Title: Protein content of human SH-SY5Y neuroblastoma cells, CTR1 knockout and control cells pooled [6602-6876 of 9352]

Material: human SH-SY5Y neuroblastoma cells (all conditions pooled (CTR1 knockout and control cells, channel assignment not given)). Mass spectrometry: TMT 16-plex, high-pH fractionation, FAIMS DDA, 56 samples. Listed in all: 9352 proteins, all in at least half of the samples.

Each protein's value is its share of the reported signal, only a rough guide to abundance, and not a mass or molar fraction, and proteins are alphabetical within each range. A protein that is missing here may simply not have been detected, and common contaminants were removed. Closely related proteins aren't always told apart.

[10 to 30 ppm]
ATP-binding cassette sub-family A member 2 (ABCA2) [Q9BZC7]; ATP-binding cassette sub-family C member 10 (ABCC10) [Q5T3U5]; Ankyrin repeat- and BTB/POZ domain-containing protein 3 (ABTB3) [A6QL63]; Beta-centractin (ACTR1B) [P42025]; Adhesion G protein-coupled receptor A3 (ADGRA3) [Q8IWK6]; Akirin-2 (AKIRIN2) [Q53H80]; Alpha-ketoglutarate-dependent dioxygenase alkB homolog 3 (ALKBH3) [Q96Q83]; Amyloid beta precursor protein binding family B member 2 (APBB2) [Q92870]; DNA-(apurinic or apyrimidinic site) endonuclease 2 (APEX2) [Q9UBZ4]; Rho GTPase-activating protein 29 (ARHGAP29) [Q52LW3]; Rho GTPase-activating protein 39 (ARHGAP39) [Q9C0H5]; Sarcoplasmic/endoplasmic reticulum calcium ATPase regulator ARLN (ARLN) [Q8WVX3]; Ankyrin repeat and SOCS box protein 3 (ASB3) [Q9Y575]; Single-strand DNA endonuclease ASTE1 (ASTE1) [Q2TB18]; Cysteine protease ATG4C (ATG4C) [Q96DT6]; Autophagy-related protein 9A (ATG9A) [Q7Z3C6]; Copper-transporting ATPase 2 (ATP7B) [P35670]; Ataxin-7-like protein 3B (ATXN7L3B) [Q96GX2]; Small ribosomal subunit protein mS38 (AURKAIP1) [Q9NWT8]; BAG family molecular chaperone regulator 1 (BAG1) [Q99933]; BCL11 transcription factor A (BCL11A) [Q9H165]; Bcl-2-like protein 12 (BCL2L12) [Q9HB09].
BEN domain-containing protein 5 (BEND5) [Q7L4P6]; BET1-like protein (BET1L) [Q9NYM9]; Biglycan (BGN) [P21810]; Butyrophilin subfamily 3 member A3 (BTN3A3) [O00478]; Uncharacterized protein C1orf122 (C1orf122) [Q6ZSJ8]; Phospholipid transfer protein C2CD2L (C2CD2L) [O14523]; C2 domain-containing protein 3 (C2CD3) [Q4AC94]; Uncharacterized protein C2orf42 (C2orf42) [Q9NWW7]; Mitochondrial protein C2orf69 (C2orf69) [Q8N8R5]; Uncharacterized protein C3orf38 (C3orf38) [Q5JPI3]; Bombesin receptor-activated protein C6orf89 (C6orf89) [Q6UWU4]; UPF0415 protein C7orf25 (C7orf25) [Q9BPX7]; Calcium channel flower homolog (CACFD1) [Q9UGQ2]; Cell adhesion molecule 4 (CADM4) [Q8NFZ8]; Calcium/calmodulin-dependent protein kinase type 1 (CAMK1) [Q14012]; Carbonyl reductase [NADPH] 3 (CBR3) [O75828]; Coiled-coil domain-containing protein 71 (CCDC71) [Q8IV32]; Coiled-coil domain-containing protein 82 (CCDC82) [Q8N4S0]; CD99 antigen-like protein 2 (CD99L2) [Q8TCZ2]; Codanin-1 (CDAN1) [Q8IWY9]; Cyclin-dependent kinase inhibitor 1B (CDKN1B) [P46527]; Cerebellar degeneration-related protein 2 (CDR2) [Q01850].
Cadherin EGF LAG seven-pass G-type receptor 2 (CELSR2) [Q9HCU4]; Centromere protein M (CENPM) [Q9NSP4]; Centromere protein N (CENPN) [Q96H22]; Secretogranin-1 (CHGB) [P05060]; Carbohydrate sulfotransferase 10 (CHST10) [O43529]; Carbohydrate sulfotransferase 12 (CHST12) [Q9NRB3]; Cyclin-dependent kinase 2-interacting protein (CINP) [Q9BW66]; Claudin domain-containing protein 1 (CLDND1) [Q9NY35]; Connector enhancer of kinase suppressor of ras 2 (CNKSR2) [Q8WXI2]; CCR4-NOT transcription complex subunit 6-like (CNOT6L) [Q96LI5]; CCR4-NOT transcription complex subunit 8 (CNOT8) [Q9UFF9]; Procollagen galactosyltransferase 2 (COLGALT2) [Q8IYK4]; COP9 signalosome complex subunit 8 (COPS8) [Q99627]; Cytochrome c oxidase assembly protein COX19 (COX19) [Q49B96]; Death-associated protein kinase 1 (DAPK1) [P53355]; DDB1- and CUL4-associated factor 16 (DCAF16) [Q9NXF7]; ATP-dependent RNA helicase DDX19B (DDX19B) [Q9UMR2]; Dehydrogenase/reductase SDR family member 13 (DHRS13) [Q6UX07]; Dixin (DIXDC1) [Q155Q3]; DnaJ homolog subfamily C member 14 (DNAJC14) [Q6Y2X3]; Diphthine methyltransferase (DPH7) [Q9BTV6]; Dystrobrevin beta (DTNB) [O60941].
E3 ubiquitin-protein ligase DTX3L (DTX3L) [Q8TDB6]; RNA/RNP complex-1-interacting phosphatase (DUSP11) [O75319]; ELL-associated factor 1 (EAF1) [Q96JC9]; Endothelin-1 receptor (EDNRA) [P25101]; EEF1A lysine methyltransferase 4 (EEF1AKMT4) [P0DPD7]; Endonuclease/exonuclease/phosphatase family domain-containing protein 1 (EEPD1) [Q7L9B9]; Enhancer of polycomb homolog 1 (EPC1) [Q9H2F5]; Fanconi anemia core complex-associated protein 100 (FAAP100) [Q0VG06]; Fatty acid-binding protein, heart (FABP3) [P05413]; Protein FAM210A (FAM210A) [Q96ND0]; Protein FAM219A (FAM219A) [Q8IW50]; Protein FAM3A (FAM3A) [P98173]; Fanconi anemia group A protein (FANCA) [O15360]; FAST kinase domain-containing protein 3, mitochondrial (FASTKD3) [Q14CZ7]; RNA 2'-O-methyltransferase FBLL1 (FBLL1) [A6NHQ2]; F-box/LRR-repeat protein 17 (FBXL17) [Q9UF56]; F-box only protein 4 (FBXO4) [Q9UKT5]; FYVE, RhoGEF and PH domain-containing protein 6 (FGD6) [Q6ZV73]; Fibroblast growth factor 2 (FGF2) [P09038]; FHF complex subunit HOOK-interacting protein 2B (FHIP2B) [Q86V87]; Filamin A-interacting protein 1-like (FILIP1L) [Q4L180]; Folliculin (FLCN) [Q8NFG4].
Folylpolyglutamate synthase, mitochondrial (FPGS) [Q05932]; FERM domain-containing protein 6 (FRMD6) [Q96NE9]; FERM domain-containing protein 8 (FRMD8) [Q9BZ67]; Growth arrest-specific protein 2 (GAS2) [O43903]; GATA zinc finger domain-containing protein 1 (GATAD1) [Q8WUU5]; GDP-D-glucose phosphorylase 1 (GDPGP1) [Q6ZNW5]; Gem-associated protein 2 (GEMIN2) [O14893]; GDNF family receptor alpha-3 (GFRA3) [O60609]; Guanylate cyclase soluble subunit alpha-2 (GUCY1A2) [P33402]; GDNF-inducible zinc finger protein 1 (GZF1) [Q9H116]; Serine/threonine-protein kinase haspin (HASPIN) [Q8TF76]; Highly divergent homeobox (HDX) [Q7Z353]; E3 ubiquitin-protein ligase HECW2 (HECW2) [Q9P2P5]; HLA class I histocompatibility antigen, C alpha chain (HLA-C) [P10321]; (3R)-3-hydroxyacyl-CoA dehydrogenase (HSD17B8) [Q92506]; Heat shock factor protein 2 (HSF2) [Q03933]; Interferon gamma receptor 1 (IFNGR1) [P15260]; Protein ILRUN (ILRUN) [Q9H6K1]; INO80 complex subunit C (INO80C) [Q6PI98]; Integrator complex subunit 15 (INTS15) [Q96N11]; Isochorismatase domain-containing protein 2 (ISOC2) [Q96AB3]; Kazrin (KAZN) [Q674X7].
ER lumen protein-retaining receptor 1 (KDELR1) [P24390]; Lysine-specific demethylase 6B (KDM6B) [O15054]; Kelch domain-containing protein 3 (KLHDC3) [Q9BQ90]; Kelch-like protein 8 (KLHL8) [Q9P2G9]; KxDL motif-containing protein 1 (KXD1) [Q9BQD3]; Ragulator complex protein LAMTOR5 (LAMTOR5) [O43504]; Leucine-rich repeat-containing G-protein coupled receptor 5 (LGR5) [O75473]; LIM domain kinase 2 (LIMK2) [P53671]; Macrophage immunometabolism regulator (MACIR) [Q96GV9]; Ensconsin (MAP7) [Q14244]; Myc-associated zinc finger protein (MAZ) [P56270]; Membrane-bound glycerophospholipid O-acyltransferase 1 (MBOAT1) [Q6ZNC8]; Melanotransferrin (MELTF) [P08582]; Microfibril-associated glycoprotein 4 (MFAP4) [P55083]; Max-like protein X (MLX) [Q9UH92]; Cobalamin trafficking protein CblD (MMADHC) [Q9H3L0]; Large ribosomal subunit protein mL52 (MRPL52) [Q86TS9]; Small ribosomal subunit protein uS14m (MRPS14) [O60783]; 5-formyltetrahydrofolate cyclo-ligase (MTHFS) [P49914]; Myotubularin-related protein 10 (MTMR10) [Q9NXD2]; Peptide chain release factor 1, mitochondrial (MTRF1) [O75570]; Myb-related protein B (MYBL2) [P10244].
Myc proto-oncogene protein (MYC) [P01106]; Nuclear distribution protein nudE-like 1 (NDEL1) [Q9GZM8]; NADH dehydrogenase [ubiquinone] 1 beta subcomplex subunit 2, mitochondrial (NDUFB2) [O95178]; NADH dehydrogenase [ubiquinone] 1 subunit C1, mitochondrial (NDUFC1) [O43677]; Nuclear factor of activated T-cells, cytoplasmic 3 (NFATC3) [Q12968]; Nocturnin (NOCT) [Q9UK39]; Nucleolar protein 4-like (NOL4L) [Q96MY1]; Glucocorticoid receptor (NR3C1) [P04150]; Nucleoside diphosphate-linked moiety X motif 6 (NUDT6) [P53370]; Protein orai-2 (ORAI2) [Q96SN7]; PCNA-interacting partner (PARPBP) [Q9NWS1]; Polycomb group RING finger protein 1 (PCGF1) [Q9BSM1]; Protein-L-isoaspartate O-methyltransferase domain-containing protein 1 (PCMTD1) [Q96MG8]; Programmed cell death protein 7 (PDCD7) [Q8N8D1]; Pleckstrin homology-like domain family B member 2 (PHLDB2) [Q86SQ0]; GPI ethanolamine phosphate transferase 1 (PIGN) [O95427]; Plexin-A4 (PLXNA4) [Q9HCM2]; DNA polymerase epsilon subunit 4 (POLE4) [Q9NR33]; Ribonuclease P/MRP protein subunit POP5 (POP5) [Q969H6]; POTE ankyrin domain family member I (POTEI) [P0CG38]; Phosphopantothenoylcysteine decarboxylase (PPCDC) [Q96CD2]; Serine/threonine-protein phosphatase 2A regulatory subunit B'' subunit gamma (PPP2R3C) [Q969Q6].
Lysosomal thioesterase PPT2 (PPT2) [Q9UMR5]; PR domain-containing protein 11 (PRDM11) [Q9NQV5]; DNA-directed primase/polymerase protein (PRIMPOL) [Q96LW4]; R3H and coiled-coil domain-containing protein 1 (R3HCC1) [Q9Y3T6]; Coiled-coil domain-containing protein R3HCC1L (R3HCC1L) [Q7Z5L2]; Rab-3A-interacting protein (RAB3IP) [Q96QF0]; Ras GTPase-activating protein 4B (RASA4B) [C9J798]; Probable RNA-binding protein 18 (RBM18) [Q96H35]; RCC1 and BTB domain-containing protein 1 (RCBTB1) [Q8NDN9]; RING finger and CHY zinc finger domain-containing protein 1 (RCHY1) [Q96PM5]; Reticulophagy regulator 2 (RETREG2) [Q8NC44]; DNA-binding protein RFX7 (RFX7) [Q2KHR2]; Guanine nucleotide exchange factor subunit RIC1 (RIC1) [Q4ADV7]; E3 ubiquitin-protein ligase RNF216 (RNF216) [Q9NWF9]; E3 ubiquitin-protein ligase RNF220 (RNF220) [Q5VTB9]; Protein rogdi homolog (ROGDI) [Q9GZN7]; Ribonuclease P protein subunit p25-like protein (RPP25L) [Q8N5L8]; Ribosomal protein S6 kinase alpha-6 (RPS6KA6) [Q9UK32]; Ras-related protein R-Ras (RRAS) [P10301]; RING finger and SPRY domain-containing protein 1 (RSPRY1) [Q96DX4]; AP-4 complex accessory subunit RUSC1 (RUSC1) [Q9BVN2]; Protein salvador homolog 1 (SAV1) [Q9H4B6].
Sodium channel modifier 1 (SCNM1) [Q9BWG6]; Stromal cell-derived factor 2-like protein 1 (SDF2L1) [Q9HCN8]; Semaphorin-6D (SEMA6D) [Q8NFY4]; Selenide, water dikinase 2 (SEPHS2) [Q99611]; Protein SERAC1 (SERAC1) [Q96JX3]; Pigment epithelium-derived factor (SERPINF1) [P36955]; Sestrin-1 (SESN1) [Q9Y6P5]; N-sulphoglucosamine sulphohydrolase (SGSH) [P51688]; SH3 domain-binding glutamic acid-rich-like protein 2 (SH3BGRL2) [Q9UJC5]; SH3 domain-binding protein 2 (SH3BP2) [P78314]; SH3 domain-containing kinase-binding protein 1 (SH3KBP1) [Q96B97]; SH3KBP1-binding protein 1 (SHKBP1) [Q8TBC3]; Nucleotide exchange factor SIL1 (SIL1) [Q9H173]; Sodium/bile acid cotransporter 4 (SLC10A4) [Q96EP9]; Sodium-dependent phosphate transporter 2 (SLC20A2) [Q08357]; Peroxisomal membrane protein PMP34 (SLC25A17) [O43808]; Mitochondrial nicotinamide adenine dinucleotide transporter SLC25A51 (SLC25A51) [Q9H1U9]; Zinc transporter 6 (SLC30A6) [Q6NXT4]; Choline transporter-like protein 1 (SLC44A1) [Q8WWI5]; Sodium/myo-inositol cotransporter (SLC5A3) [P53794]; Structure-specific endonuclease subunit SLX4 (SLX4) [Q8IY92]; Small integral membrane protein 20 (SMIM20) [Q8N5G0].
U11/U12 small nuclear ribonucleoprotein 35 kDa protein (SNRNP35) [Q16560]; Sorting nexin-11 (SNX11) [Q9Y5W9]; Sorting nexin-18 (SNX18) [Q96RF0]; Sorting nexin-8 (SNX8) [Q9Y5X2]; SS18-like protein 2 (SS18L2) [Q9UHA2]; Alpha-N-acetylgalactosaminide alpha-2,6-sialyltransferase 3 (ST6GALNAC3) [Q8NDV1]; CST complex subunit STN1 (STN1) [Q9H668]; Storkhead-box protein 2 (STOX2) [Q9P2F5]; Histone-lysine N-methyltransferase SUV39H2 (SUV39H2) [Q9H5I1]; Synaptic vesicle glycoprotein 2C (SV2C) [Q496J9]; Small vasohibin-binding protein (SVBP) [Q8N300]; Synapsin-1 (SYN1) [P17600]; KICSTOR complex protein SZT2 (SZT2) [Q5T011]; TBC1 domain family member 20 (TBC1D20) [Q96BZ9]; TBCC domain-containing protein 1 (TBCCD1) [Q9NVR7]; Transcription elongation factor A protein-like 5 (TCEAL5) [Q5H9L2]; Transcription elongation factor A N-terminal and central domain-containing protein 2 (TCEANC2) [Q96MN5]; Transcription factor 7-like 2 (TCF7L2) [Q9NQB0]; Tubulin epsilon and delta complex protein 2 (TEDC2) [Q7L2K0]; AP-4 complex accessory subunit Tepsin (TEPSIN) [Q96N21]; Tissue factor pathway inhibitor 2 (TFPI2) [P48307]; TGF-beta receptor type-1 (TGFBR1) [P36897].
U6 snRNA (guanine-N(2))-methyltransferase THUMPD2 (THUMPD2) [Q9BTF0]; Rho guanine nucleotide exchange factor TIAM1 (TIAM1) [Q13009]; TLC domain-containing protein 3A (TLCD3A) [Q8TBR7]; Transmembrane emp24 domain-containing protein 1 (TMED1) [Q13445]; Transmembrane protein 131-like (TMEM131L) [A2VDJ0]; Transmembrane protein 132A (TMEM132A) [Q24JP5]; DGAT1/2-independent enzyme synthesizing storage lipids (TMEM68) [Q96MH6]; Transmembrane protein 87B (TMEM87B) [Q96K49]; TOM1-like protein 2 (TOM1L2) [Q6ZVM7]; E3 ubiquitin-protein ligase TRIM21 (TRIM21) [P19474]; E3 ubiquitin-protein ligase TRIM41 (TRIM41) [Q8WV44]; tRNA:m(4)X modification enzyme TRM13 homolog (TRMT13) [Q9NUP7]; Trophinin (TRO) [Q12816]; Short transient receptor potential channel 4-associated protein (TRPC4AP) [Q8TEL6]; tRNA-splicing endonuclease subunit Sen15 (TSEN15) [Q8WW01]; Tetraspanin-14 (TSPAN14) [Q8NG11]; Tetratricopeptide repeat protein 14 (TTC14) [Q96N46]; E3 ubiquitin-protein ligase TTC3 (TTC3) [P53804]; Tetratricopeptide repeat protein 33 (TTC33) [Q6PID6]; Titin (TTN) [Q8WZ42]; Tubulin beta-2A chain (TUBB2A) [Q13885]; Tuftelin (TUFT1) [Q9NNX1].
Non-receptor tyrosine-protein kinase TYK2 (TYK2) [P29597]; Ubinuclein-1 (UBN1) [Q9NPG3]; Regulator of nonsense transcripts 3A (UPF3A) [Q9H1J1]; Ubiquitin carboxyl-terminal hydrolase 20 (USP20) [Q9Y2K6]; Vacuolar protein sorting-associated protein 37C (VPS37C) [A5D8V6]; Serine/threonine-protein kinase VRK3 (VRK3) [Q8IV63]; Endoribonuclease YbeY (YBEY) [P58557]; Probable splicing factor YJU2B (YJU2B) [P13994]; Protein yippee-like 5 (YPEL5) [P62699]; Zinc finger and BTB domain-containing protein 17 (ZBTB17) [Q13105]; Zinc finger FYVE domain-containing protein 21 (ZFYVE21) [Q9BQ24]; Zinc finger protein 324A (ZNF324) [O75467]; Zinc finger protein 507 (ZNF507) [Q8TCN5]; Zinc finger protein 611 (ZNF611) [Q8N823]; Zinc finger protein 646 (ZNF646) [O15015]; Zinc finger protein 655 (ZNF655) [Q8N720]; DNA annealing helicase and endonuclease ZRANB3 (ZRANB3) [Q5FWF4]; Zinc finger-containing ubiquitin peptidase 1 (ZUP1) [Q96AP4].

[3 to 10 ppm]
Lysosomal cobalamin transporter ABCD4 (ABCD4) [O14678]; Integral membrane protein GPR180 (GPR180) [Q86V85]; Histone deacetylase 8 (HDAC8) [Q9BY41]; KAT8 regulatory NSL complex subunit 2 (KANSL2) [Q9H9L4]; Neurocalcin-delta (NCALD) [P61601]; E3 SUMO-protein ligase PIAS3 (PIAS3) [Q9Y6X2]; Pleckstrin homology domain-containing family A member 1 (PLEKHA1) [Q9HB21]; Pleckstrin homology domain-containing family B member 2 (PLEKHB2) [Q96CS7]; Ras-related protein Rab-27B (RAB27B) [O00194]; Transcription factor Dp-1 (TFDP1) [Q14186]; Mechanosensitive cation channel TMEM63A (TMEM63A) [O94886]; UbiA prenyltransferase domain-containing protein 1 (UBIAD1) [Q9Y5Z9]; Zinc finger protein 593 (ZNF593) [O00488]; Zinc finger protein 668 (ZNF668) [Q96K58]; Zinc finger protein 714 (ZNF714) [Q96N38].